**Sus scrofa SCYL2, SCY1 like pseudokinase 2 [A0A8D1U2Y2]**

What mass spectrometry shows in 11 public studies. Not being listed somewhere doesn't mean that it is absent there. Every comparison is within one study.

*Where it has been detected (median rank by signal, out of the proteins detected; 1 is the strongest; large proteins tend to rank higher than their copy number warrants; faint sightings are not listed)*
  pituitary gland — #2000 of 6400 (1 study)
  pancreatic ductal organoids — #2600 of 8300 (1 study)
  kidney — #1800 of 3300 (1 study)
  distal colon — #1900 of 3200 (1 study)
  caudate nucleus — #2900 of 5100 (1 study)
  duodenum — #2400 of 3500 (1 study)
  longissimus dorsi muscle — #3100 of 5100 (1 study)
  lung — #3000 of 4600 (1 study)
  left atrium — #3500 of 5200 (1 study)
  pancreas — #4000 of 6500 (2 studies, 3700 to 4400)
  anterior pituitary cells — #4200 of 6400 (1 study)